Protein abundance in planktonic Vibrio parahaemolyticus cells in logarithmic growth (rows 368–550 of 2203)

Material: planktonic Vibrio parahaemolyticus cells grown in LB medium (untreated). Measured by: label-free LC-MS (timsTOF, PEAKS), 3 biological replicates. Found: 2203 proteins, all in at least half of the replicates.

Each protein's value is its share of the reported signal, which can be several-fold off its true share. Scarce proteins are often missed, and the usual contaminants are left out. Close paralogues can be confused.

| gene or accession | accession | description | amount (%) |
| --- | --- | --- | --- |
| clpP | NZ_MQUE01000003.1_prot_WP_005460620.1_36 | ATP-dependent Clp endopeptidase proteolytic subunit ClpP | 0.049 |
| NZ_MQUE01000002.1_prot_WP_029805590.1_19 | NZ_MQUE01000002.1_prot_WP_029805590.1_19 | YebG family protein | 0.049 |
| NZ_MQUE01000008.1_prot_WP_025589071.1_45 | NZ_MQUE01000008.1_prot_WP_025589071.1_45 | outer membrane protein transport protein | 0.049 |
| NZ_MQUE01000003.1_prot_WP_025506004.1_33 | NZ_MQUE01000003.1_prot_WP_025506004.1_33 | phosphoribosylaminoimidazolesuccinocarboxamide synthase | 0.048 |
| NZ_MQUE01000014.1_prot_WP_029803670.1_41 | NZ_MQUE01000014.1_prot_WP_029803670.1_41 | nucleotide sugar dehydrogenase | 0.048 |
| NZ_MQUE01000015.1_prot_WP_005455357.1_77 | NZ_MQUE01000015.1_prot_WP_005455357.1_77 | isopenicillin N synthase family oxygenase | 0.048 |
| rimK | NZ_MQUE01000020.1_prot_WP_005459235.1_21 | 30S ribosomal protein S6--L-glutamate ligase | 0.048 |
| NZ_MQUE01000024.1_prot_WP_005490722.1_30 | NZ_MQUE01000024.1_prot_WP_005490722.1_30 | hypothetical protein | 0.048 |
| NZ_MQUE01000019.1_prot_WP_015313462.1_16 | NZ_MQUE01000019.1_prot_WP_015313462.1_16 | peroxiredoxin | 0.048 |
| NZ_MQUE01000019.1_prot_WP_077345818.1_16 | NZ_MQUE01000019.1_prot_WP_077345818.1_16 | glyceraldehyde-3-phosphate dehydrogenase | 0.048 |
| sspA | NZ_MQUE01000014.1_prot_WP_005458199.1_58 | stringent starvation protein A | 0.047 |
| cysD | NZ_MQUE01000014.1_prot_WP_005454659.1_47 | sulfate adenylyltransferase subunit CysD | 0.046 |
| NZ_MQUE01000016.1_prot_WP_005462833.1_93 | NZ_MQUE01000016.1_prot_WP_005462833.1_93 | cytochrome b562 | 0.046 |
| topA | NZ_MQUE01000003.1_prot_3539 | type I DNA topoisomerase | 0.046 |
| NZ_MQUE01000002.1_prot_WP_020841186.1_19 | NZ_MQUE01000002.1_prot_WP_020841186.1_19 | YajG family lipoprotein | 0.046 |
| NZ_MQUE01000001.1_prot_WP_041955118.1_19 | NZ_MQUE01000001.1_prot_WP_041955118.1_19 | tandem-95 repeat protein | 0.046 |
| panB | NZ_MQUE01000002.1_prot_WP_005454450.1_18 | 3-methyl-2-oxobutanoate hydroxymethyltransferase | 0.046 |
| rsmG | NZ_MQUE01000032.1_prot_WP_005458456.1_38 | 16S rRNA (guanine(527)-N(7))-methyltransferase RsmG | 0.046 |
| NZ_MQUE01000008.1_prot_WP_005438733.1_45 | NZ_MQUE01000008.1_prot_WP_005438733.1_45 | chemotaxis protein CheW | 0.046 |
| vmeC | NZ_MQUE01000007.1_prot_WP_023624200.1_43 | multidrug efflux RND transporter periplasmic adaptor subunit VmeC | 0.046 |
| rplR | NZ_MQUE01000014.1_prot_WP_005435088.1_45 | 50S ribosomal protein L18 | 0.045 |
| NZ_MQUE01000020.1_prot_WP_005482641.1_24 | NZ_MQUE01000020.1_prot_WP_005482641.1_24 | phospho-sugar mutase | 0.045 |
| NZ_MQUE01000003.1_prot_WP_005456272.1_35 | NZ_MQUE01000003.1_prot_WP_005456272.1_35 | NAD(P)/FAD-dependent oxidoreductase | 0.045 |
| carA | NZ_MQUE01000014.1_prot_WP_011105665.1_60 | glutamine-hydrolyzing carbamoyl-phosphate synthase small subunit | 0.045 |
| cysN | NZ_MQUE01000014.1_prot_WP_005454657.1_47 | sulfate adenylyltransferase subunit CysN | 0.045 |
| pspA | NZ_MQUE01000003.1_prot_WP_005462360.1_34 | phage shock protein PspA | 0.045 |
| oadA | NZ_MQUE01000002.1_prot_WP_005462548.1_17 | sodium-extruding oxaloacetate decarboxylase subunit alpha | 0.044 |
| NZ_MQUE01000023.1_prot_WP_005488796.1_29 | NZ_MQUE01000023.1_prot_WP_005488796.1_29 | serine hydrolase | 0.044 |
| NZ_MQUE01000024.1_prot_WP_005458048.1_31 | NZ_MQUE01000024.1_prot_WP_005458048.1_31 | hypothetical protein | 0.044 |
| ndk | NZ_MQUE01000023.1_prot_WP_005460254.1_30 | nucleoside-diphosphate kinase | 0.044 |
| rpe | NZ_MQUE01000004.1_prot_WP_005496581.1_40 | ribulose-phosphate 3-epimerase | 0.044 |
| cheY | NZ_MQUE01000008.1_prot_WP_021451399.1_45 | chemotaxis response regulator CheY | 0.044 |
| NZ_MQUE01000006.1_prot_WP_005455108.1_42 | NZ_MQUE01000006.1_prot_WP_005455108.1_42 | RidA family protein | 0.044 |
| pyrD | NZ_MQUE01000001.1_prot_WP_029805049.1_16 | quinone-dependent dihydroorotate dehydrogenase | 0.044 |
| galU | NZ_MQUE01000006.1_prot_WP_005466627.1_42 | UTP--glucose-1-phosphate uridylyltransferase GalU | 0.044 |
| mnmA | NZ_MQUE01000003.1_prot_WP_005459992.1_34 | tRNA 2-thiouridine(34) synthase MnmA | 0.044 |
| NZ_MQUE01000002.1_prot_WP_005457759.1_20 | NZ_MQUE01000002.1_prot_WP_005457759.1_20 | Dyp-type peroxidase | 0.044 |
| hisS | NZ_MQUE01000023.1_prot_WP_020904180.1_30 | histidine--tRNA ligase | 0.044 |
| yidC | NZ_MQUE01000032.1_prot_WP_005497514.1_38 | membrane protein insertase YidC | 0.043 |
| NZ_MQUE01000014.1_prot_WP_005455434.1_55 | NZ_MQUE01000014.1_prot_WP_005455434.1_55 | SH3 domain-containing protein | 0.043 |
| yajC | NZ_MQUE01000023.1_prot_WP_005460204.1_30 | preprotein translocase subunit YajC | 0.043 |
| seqA | NZ_MQUE01000003.1_prot_WP_005489857.1_37 | replication initiation negative regulator SeqA | 0.043 |
| petA | NZ_MQUE01000014.1_prot_WP_005479718.1_57 | ubiquinol-cytochrome c reductase iron-sulfur subunit | 0.043 |
| NZ_MQUE01000017.1_prot_WP_029806141.1_12 | NZ_MQUE01000017.1_prot_WP_029806141.1_12 | pyridoxal phosphate-dependent class III aminotransferase | 0.043 |
| NZ_MQUE01000001.1_prot_WP_005477755.1_20 | NZ_MQUE01000001.1_prot_WP_005477755.1_20 | DUF2750 domain-containing protein | 0.043 |
| cyoA | NZ_MQUE01000020.1_prot_WP_005485985.1_25 | ubiquinol oxidase subunit II | 0.043 |
| polA | NZ_MQUE01000007.1_prot_WP_029806373.1_43 | DNA polymerase I | 0.042 |
| NZ_MQUE01000034.1_prot_WP_029805284.1_38 | NZ_MQUE01000034.1_prot_WP_029805284.1_38 | fructose-specific PTS transporter subunit EIIC | 0.042 |
| NZ_MQUE01000035.1_prot_WP_029853553.1_39 | NZ_MQUE01000035.1_prot_WP_029853553.1_39 | membrane protein | 0.042 |
| hldE | NZ_MQUE01000014.1_prot_WP_005497052.1_56 | bifunctional D-glycero-beta-D-manno-heptose-7-phosphate kinase/D-glycero-beta-D-manno-heptose 1-phosphate adenylyltransferase HldE | 0.042 |
| NZ_MQUE01000003.1_prot_WP_005455467.1_37 | NZ_MQUE01000003.1_prot_WP_005455467.1_37 | succinate dehydrogenase iron-sulfur subunit | 0.041 |
| lepA | NZ_MQUE01000002.1_prot_WP_020835382.1_17 | translation elongation factor 4 | 0.041 |
| NZ_MQUE01000035.1_prot_WP_005478981.1_39 | NZ_MQUE01000035.1_prot_WP_005478981.1_39 | Cof-type HAD-IIB family hydrolase | 0.041 |
| NZ_MQUE01000023.1_prot_WP_005462278.1_28 | NZ_MQUE01000023.1_prot_WP_005462278.1_28 | flagellin | 0.041 |
| hslO | NZ_MQUE01000007.1_prot_WP_005465326.1_43 | Hsp33 family molecular chaperone HslO | 0.041 |
| rnr | NZ_MQUE01000018.1_prot_WP_015297413.1_15 | ribonuclease R | 0.041 |
| parC | NZ_MQUE01000014.1_prot_WP_005482017.1_57 | DNA topoisomerase IV subunit A | 0.041 |
| mnmG | NZ_MQUE01000032.1_prot_WP_005481156.1_38 | tRNA uridine-5-carboxymethylaminomethyl(34) synthesis enzyme MnmG | 0.041 |
| prfA | NZ_MQUE01000023.1_prot_WP_005456867.1_28 | peptide chain release factor 1 | 0.039 |
| aroK | NZ_MQUE01000004.1_prot_WP_005381319.1_40 | shikimate kinase AroK | 0.039 |
| udp | NZ_MQUE01000003.1_prot_WP_005461152.1_35 | uridine phosphorylase | 0.039 |
| rpmB | NZ_MQUE01000007.1_prot_WP_005467944.1_44 | 50S ribosomal protein L28 | 0.039 |
| NZ_MQUE01000023.1_prot_WP_005455969.1_29 | NZ_MQUE01000023.1_prot_WP_005455969.1_29 | M14 family metallopeptidase | 0.039 |
| ppc | NZ_MQUE01000004.1_prot_WP_005465143.1_40 | phosphoenolpyruvate carboxylase | 0.038 |
| NZ_MQUE01000030.1_prot_WP_029845702.1_37 | NZ_MQUE01000030.1_prot_WP_029845702.1_37 | oxidoreductase | 0.038 |
| NZ_MQUE01000038.1_prot_4004 | NZ_MQUE01000038.1_prot_4004 | flagellin | 0.038 |
| hpf | NZ_MQUE01000006.1_prot_WP_005467451.1_42 | ribosome hibernation promoting factor | 0.038 |
| hslV | NZ_MQUE01000014.1_prot_WP_005489705.1_43 | ATP-dependent protease subunit HslV | 0.038 |
| ccoP | NZ_MQUE01000001.1_prot_WP_005477628.1_14 | cytochrome-c oxidase cbb3-type subunit III | 0.038 |
| uspE | NZ_MQUE01000001.1_prot_WP_029805425.1_13 | universal stress protein UspE | 0.038 |
| NZ_MQUE01000020.1_prot_WP_029804671.1_24 | NZ_MQUE01000020.1_prot_WP_029804671.1_24 | porin | 0.038 |
| prfB | NZ_MQUE01000014.1_prot_WP_097371395.1_64 | peptide chain release factor 2 | 0.037 |
| NZ_MQUE01000017.1_prot_WP_005490641.1_13 | NZ_MQUE01000017.1_prot_WP_005490641.1_13 | ketoacyl-ACP synthase III | 0.037 |
| NZ_MQUE01000006.1_prot_WP_005466625.1_42 | NZ_MQUE01000006.1_prot_WP_005466625.1_42 | single-stranded DNA-binding protein | 0.037 |
| secD | NZ_MQUE01000023.1_prot_WP_015296283.1_30 | protein translocase subunit SecD | 0.037 |
| arsC | NZ_MQUE01000002.1_prot_WP_005494316.1_20 | arsenate reductase (glutaredoxin) | 0.037 |
| NZ_MQUE01000017.1_prot_WP_005457947.1_12 | NZ_MQUE01000017.1_prot_WP_005457947.1_12 | efflux RND transporter periplasmic adaptor subunit | 0.037 |
| mutS | NZ_MQUE01000002.1_prot_WP_029804975.1_17 | DNA mismatch repair protein MutS | 0.037 |
| surA | NZ_MQUE01000014.1_prot_WP_029805069.1_51 | peptidylprolyl isomerase SurA | 0.037 |
| NZ_MQUE01000003.1_prot_WP_005459605.1_33 | NZ_MQUE01000003.1_prot_WP_005459605.1_33 | GrxA family glutaredoxin | 0.036 |
| ispG | NZ_MQUE01000023.1_prot_WP_005496320.1_30 | flavodoxin-dependent (E)-4-hydroxy-3-methylbut-2-enyl-diphosphate synthase | 0.036 |
| ihfB | NZ_MQUE01000017.1_prot_WP_005491075.1_13 | integration host factor subunit beta | 0.036 |
| NZ_MQUE01000008.1_prot_WP_005457770.1_45 | NZ_MQUE01000008.1_prot_WP_005457770.1_45 | flagellin | 0.036 |
| atpC | NZ_MQUE01000032.1_prot_WP_005456027.1_38 | F0F1 ATP synthase subunit epsilon | 0.036 |
| NZ_MQUE01000034.1_prot_WP_029805513.1_39 | NZ_MQUE01000034.1_prot_WP_029805513.1_39 | TonB-dependent siderophore receptor | 0.036 |
| NZ_MQUE01000015.1_prot_WP_005455388.1_76 | NZ_MQUE01000015.1_prot_WP_005455388.1_76 | alkylphosphonate utilization protein | 0.036 |
| NZ_MQUE01000020.1_prot_WP_005482658.1_24 | NZ_MQUE01000020.1_prot_WP_005482658.1_24 | thiol:disulfide interchange protein DsbA/DsbL | 0.035 |
| nusB | NZ_MQUE01000023.1_prot_WP_005456038.1_29 | transcription antitermination factor NusB | 0.035 |
| infC | NZ_MQUE01000003.1_prot_WP_071651979.1_33 | translation initiation factor IF-3 | 0.035 |
| pulA | NZ_MQUE01000016.1_prot_WP_029804722.1_10 | pullulanase-type alpha-1 6-glucosidase | 0.035 |
| lpxD | NZ_MQUE01000002.1_prot_WP_029803844.1_20 | UDP-3-O-(3-hydroxymyristoyl)glucosamine N-acyltransferase | 0.035 |
| proB | NZ_MQUE01000023.1_prot_WP_005483011.1_29 | glutamate 5-kinase | 0.035 |
| NZ_MQUE01000032.1_prot_WP_029804514.1_38 | NZ_MQUE01000032.1_prot_WP_029804514.1_38 | valine--pyruvate transaminase | 0.035 |
| bolA | NZ_MQUE01000002.1_prot_WP_005456570.1_19 | transcriptional regulator BolA | 0.035 |
| menB | NZ_MQUE01000003.1_prot_WP_005482536.1_36 | 1 4-dihydroxy-2-naphthoyl-CoA synthase | 0.035 |
| NZ_MQUE01000032.1_prot_WP_005454748.1_37 | NZ_MQUE01000032.1_prot_WP_005454748.1_37 | thiol:disulfide interchange protein DsbA/DsbL | 0.035 |
| purM | NZ_MQUE01000002.1_prot_WP_005457724.1_20 | phosphoribosylformylglycinamidine cyclo-ligase | 0.035 |
| NZ_MQUE01000001.1_prot_WP_025503774.1_12 | NZ_MQUE01000001.1_prot_WP_025503774.1_12 | formate dehydrogenase subunit alpha | 0.034 |
| NZ_MQUE01000008.1_prot_WP_047022970.1_45 | NZ_MQUE01000008.1_prot_WP_047022970.1_45 |  | 0.034 |
| NZ_MQUE01000023.1_prot_WP_005483495.1_29 | NZ_MQUE01000023.1_prot_WP_005483495.1_29 | PhoH family protein | 0.034 |
| NZ_MQUE01000018.1_prot_WP_005458126.1_15 | NZ_MQUE01000018.1_prot_WP_005458126.1_15 | aspartate aminotransferase family protein | 0.034 |
| NZ_MQUE01000024.1_prot_WP_005458812.1_31 | NZ_MQUE01000024.1_prot_WP_005458812.1_31 | serine transporter | 0.034 |
| NZ_MQUE01000023.1_prot_WP_005496257.1_29 | NZ_MQUE01000023.1_prot_WP_005496257.1_29 | glutamate-5-semialdehyde dehydrogenase | 0.034 |
| NZ_MQUE01000007.1_prot_WP_029804594.1_44 | NZ_MQUE01000007.1_prot_WP_029804594.1_44 | DegT/DnrJ/EryC1/StrS family aminotransferase | 0.034 |
| moaB | NZ_MQUE01000017.1_prot_WP_005482393.1_13 | molybdenum cofactor biosynthesis protein B | 0.034 |
| secG | NZ_MQUE01000002.1_prot_WP_005481580.1_18 | preprotein translocase subunit SecG | 0.033 |
| udk | NZ_MQUE01000017.1_prot_WP_005461598.1_13 | uridine kinase | 0.033 |
| mtnN | NZ_MQUE01000014.1_prot_WP_005461186.1_61 | 5'-methylthioadenosine/S-adenosylhomocysteine nucleosidase | 0.033 |
| focA | NZ_MQUE01000015.1_prot_WP_029804838.1_75 | formate transporter FocA | 0.033 |
| panC | NZ_MQUE01000002.1_prot_WP_015297244.1_18 | pantoate--beta-alanine ligase | 0.033 |
| NZ_MQUE01000020.1_prot_WP_005463968.1_21 | NZ_MQUE01000020.1_prot_WP_005463968.1_21 | PTS sugar transporter subunit IIB | 0.033 |
| glpQ | NZ_MQUE01000002.1_prot_WP_005484945.1_19 | glycerophosphodiester phosphodiesterase | 0.033 |
| NZ_MQUE01000004.1_prot_WP_005455859.1_40 | NZ_MQUE01000004.1_prot_WP_005455859.1_40 | replicative DNA helicase | 0.032 |
| nadE | NZ_MQUE01000020.1_prot_WP_029805664.1_23 | ammonia-dependent NAD(+) synthetase | 0.032 |
| bcp | NZ_MQUE01000002.1_prot_WP_005481097.1_20 | thioredoxin-dependent thiol peroxidase | 0.032 |
| NZ_MQUE01000003.1_prot_WP_005456271.1_35 | NZ_MQUE01000003.1_prot_WP_005456271.1_35 | YfbU family protein | 0.032 |
| rpmD | NZ_MQUE01000014.1_prot_WP_000201159.1_45 | 50S ribosomal protein L30 | 0.032 |
| NZ_MQUE01000004.1_prot_WP_021823290.1_40 | NZ_MQUE01000004.1_prot_WP_021823290.1_40 | phosphoadenylyl-sulfate reductase | 0.032 |
| def | NZ_MQUE01000032.1_prot_WP_005461416.1_37 | peptide deformylase | 0.031 |
| treB | NZ_MQUE01000023.1_prot_WP_005486795.1_29 | PTS trehalose transporter subunit IIBC | 0.031 |
| NZ_MQUE01000001.1_prot_WP_005477663.1_13 | NZ_MQUE01000001.1_prot_WP_005477663.1_13 | FNR family transcription factor | 0.031 |
| NZ_MQUE01000014.1_prot_WP_005479717.1_58 | NZ_MQUE01000014.1_prot_WP_005479717.1_58 | cytochrome bc complex cytochrome b subunit | 0.031 |
| NZ_MQUE01000002.1_prot_WP_005479038.1_20 | NZ_MQUE01000002.1_prot_WP_005479038.1_20 | DUF3549 family protein | 0.031 |
| nagZ | NZ_MQUE01000014.1_prot_WP_005497202.1_67 | beta-N-acetylhexosaminidase | 0.031 |
| NZ_MQUE01000004.1_prot_WP_029804285.1_40 | NZ_MQUE01000004.1_prot_WP_029804285.1_40 | PBP1A family penicillin-binding protein | 0.03 |
| vmeD | NZ_MQUE01000007.1_prot_WP_029806083.1_43 | multidrug efflux RND transporter permease subunit VmeD | 0.03 |
| speA | NZ_MQUE01000020.1_prot_WP_005459323.1_21 | arginine decarboxylase | 0.03 |
| miaB | NZ_MQUE01000023.1_prot_WP_005496209.1_29 | tRNA (N6-isopentenyl adenosine(37)-C2)-methylthiotransferase MiaB | 0.03 |
| rph | NZ_MQUE01000007.1_prot_WP_005459025.1_44 | ribonuclease PH | 0.03 |
| pgl | NZ_MQUE01000001.1_prot_WP_029804314.1_27 | 6-phosphogluconolactonase | 0.03 |
| tgt | NZ_MQUE01000023.1_prot_WP_005460199.1_30 | tRNA guanosine(34) transglycosylase Tgt | 0.03 |
| prfC | NZ_MQUE01000002.1_prot_WP_005456063.1_18 | peptide chain release factor 3 | 0.03 |
| leuB | NZ_MQUE01000014.1_prot_WP_025441259.1_51 | 3-isopropylmalate dehydrogenase | 0.03 |
| nagE | NZ_MQUE01000003.1_prot_WP_005454584.1_37 | N-acetylglucosamine-specific PTS transporter subunit IIBC | 0.03 |
| ilvD | NZ_MQUE01000032.1_prot_WP_020904424.1_38 | dihydroxy-acid dehydratase | 0.03 |
| ychF | NZ_MQUE01000023.1_prot_WP_005496175.1_29 | redox-regulated ATPase YchF | 0.029 |
| NZ_MQUE01000016.1_prot_WP_017447262.1_89 | NZ_MQUE01000016.1_prot_WP_017447262.1_89 | methyl-accepting chemotaxis protein | 0.029 |
| ybeD | NZ_MQUE01000023.1_prot_WP_005488798.1_29 | DUF493 family protein YbeD | 0.029 |
| xapA | NZ_MQUE01000007.1_prot_WP_015296049.1_43 | xanthosine phosphorylase | 0.029 |
| rdgC | NZ_MQUE01000023.1_prot_WP_029806295.1_30 | recombination-associated protein RdgC | 0.029 |
| trpS | NZ_MQUE01000018.1_prot_WP_005468382.1_15 | tryptophan--tRNA ligase | 0.029 |
| leuD | NZ_MQUE01000014.1_prot_WP_005489439.1_51 | 3-isopropylmalate dehydratase small subunit | 0.029 |
| ftnA | NZ_MQUE01000007.1_prot_WP_005467599.1_43 | non-heme ferritin | 0.029 |
| NZ_MQUE01000014.1_prot_WP_029803921.1_58 | NZ_MQUE01000014.1_prot_WP_029803921.1_58 | penicillin-binding protein activator | 0.029 |
| NZ_MQUE01000019.1_prot_WP_005453573.1_16 | NZ_MQUE01000019.1_prot_WP_005453573.1_16 | DUF496 family protein | 0.028 |
| flgE | NZ_MQUE01000023.1_prot_WP_005462291.1_28 | flagellar hook protein FlgE | 0.028 |
| NZ_MQUE01000023.1_prot_WP_015296287.1_30 | NZ_MQUE01000023.1_prot_WP_015296287.1_30 | bifunctional tRNA (adenosine(37)-C2)-methyltransferase TrmG/ribosomal RNA large subunit methyltransferase RlmN | 0.028 |
| NZ_MQUE01000002.1_prot_WP_005456715.1_20 | NZ_MQUE01000002.1_prot_WP_005456715.1_20 | OmpH family outer membrane protein | 0.028 |
| NZ_MQUE01000003.1_prot_WP_005483567.1_33 | NZ_MQUE01000003.1_prot_WP_005483567.1_33 | MurR/RpiR family transcriptional regulator | 0.028 |
| yeiP | NZ_MQUE01000017.1_prot_WP_005465079.1_12 | elongation factor P-like protein YeiP | 0.028 |
| NZ_MQUE01000014.1_prot_WP_005480577.1_52 | NZ_MQUE01000014.1_prot_WP_005480577.1_52 | long-chain fatty acid--CoA ligase | 0.028 |
| NZ_MQUE01000002.1_prot_WP_029806070.1_18 | NZ_MQUE01000002.1_prot_WP_029806070.1_18 | insulinase family protein | 0.028 |
| NZ_MQUE01000001.1_prot_WP_005454971.1_52 | NZ_MQUE01000001.1_prot_WP_005454971.1_52 | DUF2760 domain-containing protein | 0.028 |
| NZ_MQUE01000004.1_prot_WP_015297397.1_40 | NZ_MQUE01000004.1_prot_WP_015297397.1_40 | redoxin family protein | 0.028 |
| NZ_MQUE01000024.1_prot_WP_005458057.1_30 | NZ_MQUE01000024.1_prot_WP_005458057.1_30 | methyl-accepting chemotaxis protein | 0.028 |
| pyrC | NZ_MQUE01000020.1_prot_WP_005480191.1_23 | dihydroorotase | 0.027 |
| fabD | NZ_MQUE01000017.1_prot_WP_015297035.1_13 | ACP S-malonyltransferase | 0.027 |
| NZ_MQUE01000008.1_prot_WP_021453374.1_45 | NZ_MQUE01000008.1_prot_WP_021453374.1_45 | aspartate-semialdehyde dehydrogenase | 0.027 |
| glyQ | NZ_MQUE01000030.1_prot_WP_005458688.1_37 | glycine--tRNA ligase subunit alpha | 0.027 |
| recN | NZ_MQUE01000023.1_prot_WP_005456006.1_29 | DNA repair protein RecN | 0.027 |
| erpA | NZ_MQUE01000002.1_prot_WP_005461279.1_18 | iron-sulfur cluster insertion protein ErpA | 0.027 |
| NZ_MQUE01000001.1_prot_WP_005457114.1_18 | NZ_MQUE01000001.1_prot_WP_005457114.1_18 | 3-deoxy-7-phosphoheptulonate synthase | 0.027 |
| bamA | NZ_MQUE01000002.1_prot_WP_005456717.1_20 | outer membrane protein assembly factor BamA | 0.027 |
| epd | NZ_MQUE01000002.1_prot_WP_005461726.1_17 | erythrose-4-phosphate dehydrogenase | 0.027 |
| NZ_MQUE01000007.1_prot_WP_029806700.1_43 | NZ_MQUE01000007.1_prot_WP_029806700.1_43 | 23S rRNA (adenine(2030)-N(6))-methyltransferase RlmJ | 0.027 |
| ihfA | NZ_MQUE01000003.1_prot_WP_005462650.1_32 | integration host factor subunit alpha | 0.027 |
| ftsA | NZ_MQUE01000014.1_prot_WP_005458184.1_60 | cell division protein FtsA | 0.027 |
| kdgR | NZ_MQUE01000016.1_prot_WP_005460804.1_11 | DNA-binding transcriptional regulator KdgR | 0.026 |
| NZ_MQUE01000020.1_prot_WP_005461991.1_24 | NZ_MQUE01000020.1_prot_WP_005461991.1_24 | DNA starvation/stationary phase protection protein | 0.026 |
| cyoB | NZ_MQUE01000020.1_prot_WP_005483356.1_25 | cytochrome o ubiquinol oxidase subunit I | 0.026 |
| orn | NZ_MQUE01000018.1_prot_WP_005456987.1_15 | oligoribonuclease | 0.026 |
| ycfP | NZ_MQUE01000003.1_prot_WP_005456278.1_35 | alpha/beta hydrolase YcfP | 0.026 |
| NZ_MQUE01000023.1_prot_WP_005483039.1_29 | NZ_MQUE01000023.1_prot_WP_005483039.1_29 | riboflavin synthase | 0.026 |
| apt | NZ_MQUE01000017.1_prot_WP_005460112.1_14 | adenine phosphoribosyltransferase | 0.026 |
| msrA | NZ_MQUE01000014.1_prot_WP_005454656.1_48 | peptide-methionine (S)-S-oxide reductase MsrA | 0.026 |
| pflA | NZ_MQUE01000003.1_prot_WP_005456250.1_35 | pyruvate formate lyase 1-activating protein | 0.026 |
| luxS | NZ_MQUE01000002.1_prot_WP_005462534.1_18 | S-ribosylhomocysteine lyase | 0.025 |
| glpX | NZ_MQUE01000014.1_prot_WP_021449542.1_42 | class II fructose-bisphosphatase | 0.025 |
| thiI | NZ_MQUE01000023.1_prot_WP_017448801.1_29 | tRNA 4-thiouridine(8) synthase ThiI | 0.025 |
| NZ_MQUE01000024.1_prot_WP_025625995.1_30 | NZ_MQUE01000024.1_prot_WP_025625995.1_30 | MBL fold metallo-hydrolase | 0.025 |
| ascB | NZ_MQUE01000020.1_prot_WP_029804457.1_21 | 6-phospho-beta-glucosidase | 0.025 |
| purE | NZ_MQUE01000032.1_prot_WP_005497410.1_37 | 5-(carboxyamino)imidazole ribonucleotide mutase | 0.025 |
| rsxG | NZ_MQUE01000017.1_prot_WP_005494487.1_13 | electron transport complex subunit RsxG | 0.025 |